si:ch211-200p22.4 Phosphatidylinositol-binding clathrin assembly protein in Danio rerio

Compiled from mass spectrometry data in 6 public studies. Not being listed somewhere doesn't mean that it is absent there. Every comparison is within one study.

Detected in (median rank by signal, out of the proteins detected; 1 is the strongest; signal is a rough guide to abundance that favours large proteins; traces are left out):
PAC2 cells; no. 1000 of 6400 (1 study)
atrium; no. 1900 of 5300 (1 study)
ventricle; no. 1800 of 5000 (1 study)
liver; no. 2200 of 5200 (1 study)
larval trunk; no. 3400 of 5700 (1 study)
larva; no. 4000 of 6000 (1 study)
embryo; no. 5300 of 7700 (1 study)

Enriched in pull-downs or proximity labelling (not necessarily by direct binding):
BONCAT (DBCO-agarose click) pull-downs from whole zebrafish larvae | AHA-labeled (4 mM, 48 h) vs unlabeled control | 8-fold (n=3)